# T-complex protein 1 subunit theta, putative (PBANKA_0310900), Plasmodium berghei

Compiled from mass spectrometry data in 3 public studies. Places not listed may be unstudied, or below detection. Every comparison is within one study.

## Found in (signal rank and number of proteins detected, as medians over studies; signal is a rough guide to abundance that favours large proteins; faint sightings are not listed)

zygotes: rank 78 of 1200 (1 study)
salivary gland (Anopheles gambiae with Plasmodium berghei): rank 540 of 3000 (1 study)
schizonts: rank 1200 of 1800 (1 study)

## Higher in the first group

Plasmodium berghei infection vs uninfected — salivary glands of adult female Anopheles gambiae mosquitoes — quantified only in P. berghei infected (n=3)